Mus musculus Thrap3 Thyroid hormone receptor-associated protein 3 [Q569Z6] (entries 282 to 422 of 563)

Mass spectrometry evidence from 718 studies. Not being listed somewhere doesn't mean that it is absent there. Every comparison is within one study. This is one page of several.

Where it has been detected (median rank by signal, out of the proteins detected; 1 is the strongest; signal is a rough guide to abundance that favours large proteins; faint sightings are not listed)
* right atrium [no. 2300 of 5500 (2 studies, 2200 to 2400)]
* aortic root [no. 1500 of 2400 (1 study)]
* brown adipose tissue [no. 2200 of 4700 (7 studies, 520 to 2900)]
* left atrium [no. 2300 of 5300 (2 studies, 2200 to 2500)]
* mixed forebrain culture [no. 1800 of 3300 (1 study)]
* skeletal muscle [no. 2000 of 3800 (8 studies, middle half 1600 to 2500)]
* prostate [no. 1800 of 3100 (2 studies, 1700 to 2000)]
* KPK cells [no. 2000 of 3700 (1 study)]
* tibialis anterior muscle [no. 1600 of 2400 (2 studies, 1300 to 2000)]
* MII oocytes [no. 2500 of 5200 (2 studies, 2200 to 2700)]
* midbrain [no. 2500 of 5100 (1 study)]
* hippocampal neurons [no. 3000 of 7300 (2 studies, 2700 to 3300)]
* mammary xenograft tumor (Homo sapiens with Mus musculus) [no. 3200 of 8100 (1 study)]
* cultured hippocampal neurons [no. 2400 of 4400 (1 study)]
* spinal cord [no. 2000 of 3300 (3 studies, 2000 to 2200)]
* right ventricle [no. 2500 of 4900 (3 studies, 2400 to 2900)]
* cortex [no. 2300 of 4200 (1 study)]
* left ventricle [no. 2500 of 4800 (5 studies, 1600 to 2900)]
* aorta [no. 2500 of 4400 (3 studies, 1300 to 2600)]
* cortico-hippocampal neurons [no. 2300 of 3800 (1 study)]
* sperm [no. 2300 of 3800 (2 studies, 1700 to 2900)]
* colon (Mus musculus with Citrobacter rodentium) [no. 2600 of 4700 (1 study)]
* ventral tegmental area [no. 2300 of 3200 (1 study)]
* full-grown oocytes [no. 2700 of 4200 (1 study)]

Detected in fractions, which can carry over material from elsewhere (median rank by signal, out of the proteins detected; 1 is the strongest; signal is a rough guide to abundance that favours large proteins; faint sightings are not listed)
* liver, pericentric heterochromatin [no. 26 of 2100 (1 study)]
* forebrain excitatory neurons, nucleus [no. 36 of 2100 (1 study)]
* liver, nucleus [no. 41 of 2800 (1 study)]
* C2C12 cells, nucleus [no. 79 of 5800 (1 study)]
* brain, nucleus [no. 71 of 3100 (1 study)]
* brain, pericentric heterochromatin [no. 87 of 2800 (1 study)]
* pluripotent stem cells, chromatin [no. 140 of 5600 (1 study)]
* embryonic fibroblasts, chromatin gradient fraction 3 [no. 63 of 990 (1 study)]
* embryonic stem cells, chromatin [no. 120 of 3400 (6 studies, 38 to 280)]
* early differentiated embryonic stem cells, chromatin [no. 140 of 4200 (1 study)]
* pachytene/diplotene/diakinesis spermatocytes, chromatin [no. 110 of 2000 (1 study)]
* embryonic fibroblasts, chromatin gradient fraction 2 [no. 120 of 1900 (1 study)]
* embryonic stem cells, nuclear extract [no. 160 of 3200 (2 studies, 140 to 180)]
* embryonic stem cells, mitotic chromosomes [no. 160 of 3100 (1 study)]
* kidney, nuclear extract [no. 250 of 7200 (1 study)]
* iKras PDAC cells, RNA-bound proteins (OOPS interface) [no. 140 of 2200 (1 study)]
* liver, nuclear extract [no. 260 of 6500 (1 study)]
* embryonic stem cells, nucleus [no. 210 of 4200 (3 studies, 190 to 700)]
* epiblast stem cells, chromatin [no. 220 of 4000 (1 study)]
* leptotene/zygotene spermatocytes, chromatin [no. 150 of 1700 (1 study)]
* retina outer nuclear layer, outer nuclear layer [no. 260 of 3200 (1 study)]
* embryonic fibroblasts, chromatin gradient fraction 4 [no. 200 of 1900 (1 study)]
* prostate dorsolateral lobe, extracellular matrix [no. 170 of 1200 (1 study)]
* spinal cord, insoluble fraction [no. 310 of 3800 (1 study)]
* bone marrow-derived dendritic cells, phagosomes [no. 250 of 2300 (1 study)]
* pancreas, soluble fraction [no. 360 of 4000 (1 study)]
* liver, post-nuclear supernatant [no. 380 of 3800 (1 study)]
* lung, nuclear extract [no. 550 of 7400 (1 study)]
* testis, 80S ribosomes [no. 250 of 1300 (1 study)]
* M1 myeloid leukemia cells, cell surface [no. 240 of 990 (1 study)]
* small intestinal epithelial cells, membranes [no. 670 of 6400 (1 study)]
* primary hepatocytes, insoluble fraction [no. 410 of 2200 (1 study)]
* mesothelial cells, membranes [no. 700 of 6000 (1 study)]
* embryonic fibroblasts, culture medium [no. 300 of 1000 (1 study)]
* induced regulatory T cells, cell surface [no. 460 of 2400 (1 study)]
* hepatic stellate cells, membranes [no. 630 of 3900 (1 study)]
* bone marrow, cytoplasm [no. 960 of 7300 (1 study)]
* bone marrow, membranes [no. 1100 of 8500 (1 study)]
* cerebral cortex, synaptoneurosomes [no. 1100 of 8600 (1 study)]
* hepatic stellate cells, cytosol [no. 720 of 3100 (1 study)]
* cerebral cortex, cytosol [no. 1200 of 8200 (1 study)]
* hippocampus, cytosol [no. 1200 of 7800 (1 study)]
* primary hepatocytes, culture medium [no. 840 of 2900 (1 study)]
* stem cells, chromatin [no. 1100 of 4300 (1 study)]
* mesothelial cells, cytosol [no. 1100 of 4200 (1 study)]
* MH-S cells, extracellular vesicles [no. 1100 of 4300 (1 study)]
* bone marrow neutrophils, neutrophil extracellular traps [no. 1200 of 4600 (1 study)]
* brown adipose tissue, mitochondria [no. 1200 of 4300 (1 study)]
* small intestinal epithelial cells, cytosol [no. 1400 of 4900 (1 study)]
* heart left ventricle, soluble fraction [no. 1600 of 5500 (1 study)]
* brain microvessels, microvascular fragments [no. 2200 of 9100 (1 study)]
* liver, cytoplasm [no. 1900 of 6600 (1 study)]

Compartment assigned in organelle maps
* nucleus, non-chromatin [E14TG2a cells]
* nucleus [liver]

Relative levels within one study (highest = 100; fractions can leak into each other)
* glomerular endothelial cells 100, mesangial cells 82, podocytes 47
* spleen 100, cerebellum 40, telencephalon 28, kidney 24, down to heart 11
* blastocyst 100, morula 50, 4-cell embryo 43, 8-cell embryo 41, down to MII oocytes 31
* liver pericentric heterochromatin 100, liver nucleus 50, brain nucleus 28, brain pericentric heterochromatin 22
* tendon 100, muscle-tendon junction 66, skeletal muscle 26
* microglia 100, cultured microglia 20, BV-2 cells 13
* small intestine 100, kidney 76, liver 68, large intestine 64, down to skeletal muscle 31
* paw skin 100, dorsal root ganglion 36, sciatic nerve 22, dorsal spinal cord 18
* fractions of neural stem cells: nucleus 100, whole 42, cytosol 35
* cerebellum 100, olfactory bulb 74, hippocampus 53, frontal cortex 52, down to septum 46

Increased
* blastocyst vs full-grown oocyte [blastocysts from C57BL/6J female x PWK/PhJ male mice, cultured in vitro from 8-cell embryos vs full-grown oocytes of C57BL/6J female mice]: 11× (n=2)
* DSS colitis day 80 vs healthy [decellularized extracellular matrix of colon from mice]: 2.4× (n=5)
* lysolecithin lesion at 7 dpi vs no injection [corpus callosum of mice]: 1.7× (n=4)
* lysolecithin lesion at 14 dpi vs no injection [corpus callosum of mice]: 1.9× (n=5)
* wild-type Citrobacter rodentium infection vs uninfected [intestinal epithelial cells isolated from the colon of mice]: 1.4× (n=2)
* unilateral ureteral obstruction vs sham operation [kidney of adult mice]: 6.5× (n=5)
* Apc/Smad4 intestinal cancer cachexia vs wild-type littermates, females [liver of C57BL/6N-background mice]: 1.4× (n=2)
* SEKI melanoma xenograft cachexia vs tumour-free controls, females [liver of BALB/c nude mice]: 1.4× (n=2)
* SEKI melanoma xenograft cachexia vs tumour-free controls, males [liver of BALB/c nude mice]: 1.4× (n=2)
* Suox knockout vs wild type [liver of mice]: 2.1× (n=5)
* osmotic stress (sucrose 450 mosm/L, 24 h) vs control medium, both mock transfected [mouse embryonic fibroblast (MEF) cells]: 2× (n=5)
* osmotic stress (sucrose 450 mosm/L, 24 h) vs control medium, both Bpgm knockdown [mouse embryonic fibroblast (MEF) cells]: 1.8× (n=5)
* 4F mini-oocytes (day 21) vs in vivo fully grown oocytes [oocyte-like cells (mini-oocytes) induced in culture from mouse embryonic stem cells vs fully grown oocytes collected from ovaries of mice]: 3.9× (n=3)
* 8F mini-oocytes (day 21) vs in vivo fully grown oocytes [oocyte-like cells (mini-oocytes) induced in culture from mouse embryonic stem cells vs fully grown oocytes collected from ovaries of mice]: 2.8× (n=3)

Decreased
* Compound 27 Elovl1 inhibitor (5 days) vs vehicle [cytoplasmic fraction of bone marrow cells from INR leukemic mice co-cultured with bone marrow endothelial cells]: 1.5× (n=3)
* CD3/CD28 stimulation for 48 h vs not stimulated, Foxk1 knockout [CD8+ T cells from wild-type mice]: 1.5× (n=4)
* 4 weeks vs 1 week of age [kidney of C57BL/6J mice]: 2.1× (n=10)
* Slc33a1 knockout with empty vector vs Slc33a1 cDNA add-back [Slc33a1 knockout KPK mouse lung cancer cells]: 1.4× (n=3)
* postnatal day 1 vs embryonic day 15.5, wild type [whole lenses of postnatal day 1 C57BL/6J mice vs whole lenses of embryonic day 15.5 C57BL/6J mice]: 1.3× (n=3)
* LDLR knockout vs wild type, no lipid nanoparticles [liver of mice]: 4.4× (n=3)
* MARCH1 overexpression vs control vector [cell-surface proteins captured from mouse M1 myeloid leukemia cells]: 1.9× (n=5)
* postnatal day 5 vs day 2 [oocytes isolated from mouse ovaries]: 1.8× (n=6)
* postnatal day 15 vs day 10 [oocytes isolated from mouse ovaries]: 1.7× (n=6)
* beta-cell Vps41 knockout vs floxed control [pancreatic islets of female mice]: 1.5× (n=3)
* Mycobacterium abscessus infection vs uninfected [microvesicles isolated from culture medium of mouse RAW 264.7 macrophages]: 1.7× (n=3)

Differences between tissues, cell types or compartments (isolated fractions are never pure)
* brain capillary fraction vs whole brain lysate [Mus musculus]: 3.5× higher (n=4)
* isolated brain endothelial cells vs full brain tissue [Mus musculus]: 2.5× higher (n=4)
* cerebellum vs hippocampus, males [Mus musculus synaptic membranes]: 3× higher (n=4)
* cerebellum vs frontal cortex [Mus musculus]: 1.9× higher (n=8)
* dentate gyrus granule cells vs CA pyramidal cells [Mus musculus]: 1.7× higher (n=2)
* dorsal spinal cord vs dorsal root ganglia [Mus musculus]: 1.9× lower (n=6)
* nuclear extract vs cytosolic fraction [fractions of E14 mouse embryonic stem cells]: 28× higher (n=2)
* RFP-positive vs reporter-negative cells [FACS-sorted cells from mouse embryonic stem cell-derived gastruloids]: 1.6× lower (n=3)
* kidney vs brain [Mus musculus]: 1.4× higher (n=2)
* kidney vs brain [Mus musculus]: 1.3× lower (n=2)
* liver vs brain [Mus musculus]: 1.6× higher (n=2)
* liver vs brain [Mus musculus]: 1.4× lower (n=2)
* lung vs liver, ZT7 [Mus musculus nuclear extract]: 3.3× lower (n=3)
* nucleus vs whole cell input [mouse neural stem cells]: 2.4× higher (n=4)
* nucleus vs cytosol [mouse neural stem cells]: 2.8× higher (n=4)
* podocytes vs endothelial cells [Mus musculus]: 2.1× lower (n=5)
* outer nuclear layer vs photoreceptor segments, in control mice [Mus musculus]: 17× higher (n=6)
* TIS vs parental cell lysate [Mus musculus T-cell blasts]: 13× lower (n=3)
* exosomes vs parental cell lysate [Mus musculus T-cell blasts]: 1.9× lower (n=3)
* TIS vs parental cell lysate [Mus musculus T-cell blasts]: 19× lower (n=3)
* exosomes vs parental cell lysate [Mus musculus T-cell blasts]: 18× lower (n=3)
* telencephalon vs cerebellum [Mus musculus]: 1.4× lower (n=4)
* tendon vs central muscle [soleus muscle of mice, dissected into parts]: 3.5× higher (n=4)

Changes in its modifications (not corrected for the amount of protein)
* S146 phosphorylation (Q569Z6): pilocarpine-induced status epilepticus vs mock treatment, both 24 h after, diazepam given to both [hippocampus of adult male C57BL/6N mice]: 5.7× higher (n=4)
* S190 phosphorylation (Q569Z6): 32 °C vs 37 °C, both in 350 mOsm/l medium [quiescent primary lung fibroblasts from mice, grown to confluence in culture]: 1.7× lower (n=2)
* S211 phosphorylation (Q569Z6): dexamethasone vs untreated, both unstimulated [mouse 3T3-L1 adipocytes differentiated in culture]: 2.4× lower (n=4)
* S211 phosphorylation (Q569Z6): quizartinib (24 h) vs untreated [mouse Ba/F3 cells expressing FLT3-ITD with the insertion in the tyrosine kinase domain]: 3.4× higher (n=4)
* S211 phosphorylation (UID47753): 1 Gy X-rays vs unirradiated, 0.5 h after irradiation [mouse IB10 embryonic stem cells]: 1.5× higher (n=6)